# Mus musculus Zfyve27 – Protrudin

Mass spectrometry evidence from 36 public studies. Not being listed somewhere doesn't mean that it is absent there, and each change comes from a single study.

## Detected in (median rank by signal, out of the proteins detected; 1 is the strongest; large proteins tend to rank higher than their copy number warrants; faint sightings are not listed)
* MIN6 cells: no. 2300 of 8300 (1 study)
* liver-recruited macrophages: no. 2500 of 4600 (1 study)
* blood myeloid cells: no. 2900 of 6000 (1 study)
* lung neutrophils: no. 2700 of 4200 (1 study)
* bone marrow neutrophils: no. 2800 of 4200 (1 study)
* testis: no. 4500 of 9600 (2 studies, 3800 to 5300)
* primary neurons: no. 4500 of 9200 (1 study)
* spleen: no. 4400 of 8300 (1 study)
* retina: no. 4300 of 7500 (2 studies, 4100 to 4400)
* brain: no. 4700 of 8300 (3 studies, 3400 to 6100)
* dorsal root ganglion: no. 4800 of 8800 (2 studies, 4600 to 5000)
* lung: no. 5100 of 9700 (1 study)
* cortical neurons: no. 4300 of 6900 (1 study)
* striatum: no. 4900 of 8800 (1 study)
* hepatoma cells: no. 4900 of 8600 (1 study)
* CD8+ T cells: no. 4800 of 7700 (1 study)
* thalamus: no. 5400 of 8800 (1 study)
* spinal cord macrophages: no. 5400 of 8400 (1 study)
* cerebral cortex: no. 5800 of 8600 (1 study)
* embryonic fibroblasts: no. 5900 of 9000 (1 study)
* glomeruli: no. 6300 of 9700 (1 study)

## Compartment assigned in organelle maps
* endoplasmic reticulum and golgi apparatus: E14TG2a cells

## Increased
* CD3/CD28 activation for 48 h vs non-stimulated, empty vector [primary CD4+ T cells from mice transduced with an empty vector]: 2× (n=4)
* CD3/CD28 stimulation for 48 h vs not stimulated, Foxk1 knockout [CD8+ T cells from wild-type mice]: 1.5× (n=4)
* CYLD-deficient vs wild-type, day 3 of reprogramming [mouse embryonic fibroblasts and early iPSC colonies during reprogramming with Yamanaka factors]: 1.5× (n=3)
* cold (5 °C) vs thermoneutral (30 °C), 3 weeks [subcutaneous white adipose tissue of male C57BL/6J mice]: 1.7× (n=5)

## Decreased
* LPS and IL-4 (24 h) vs naive [CD19+ B cells sorted from lymph nodes of adult C57BL/6 mice]: 1.8× (n=3)
* TLR9 ligand added vs none, in Rock1 knockout B cells stimulated with anti-IgM and anti-CD40 [splenic CD23+ B cells from mice, purified and stimulated in vitro]: 1.3× (n=4)
* anti-CD40 + IL-4 (40 h) vs naive [B cells purified from lymph nodes of adult C57BL/6 mice]: 1.6× (n=3)
* anti-IgM (40 h) vs naive [B cells purified from lymph nodes of adult C57BL/6 mice]: 1.7× (n=3)
* anti-IgM + anti-CD40 + IL-4 (40 h) vs naive [B cells purified from lymph nodes of adult C57BL/6 mice]: 1.5× (n=3)
* anti-IgM + IL-4 (40 h) vs naive [B cells purified from lymph nodes of adult C57BL/6 mice]: 2.3× (n=3)
* GATA-2 -77 enhancer mutant vs wild type [FACS-sorted blood progenitor cells from mice]: 1.9× (n=3)
* day 3 vs day 0 of reprogramming, CYLD-deficient [mouse embryonic fibroblasts and early iPSC colonies during reprogramming with Yamanaka factors]: 1.6× (n=3)

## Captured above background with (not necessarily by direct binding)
* Pdzd8-3xHA knock-in pull-down vs wild-type (untagged) pull-down [anti-HA pull-downs from neocortex of postnatal day 10 mice]: 900× (n=3)

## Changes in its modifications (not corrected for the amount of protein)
* S129 phosphorylation (Q3TXX3): 32 °C vs 37 °C, both in 350 mOsm/l medium [quiescent primary lung fibroblasts from mice, grown to confluence in culture]: 1.5× lower (n=2)
* S265 phosphorylation (Q3TXX3): pilocarpine-induced status epilepticus vs mock treatment, both 4 h after, diazepam given to both [hippocampus of adult male C57BL/6N mice]: 1.5× higher (n=4)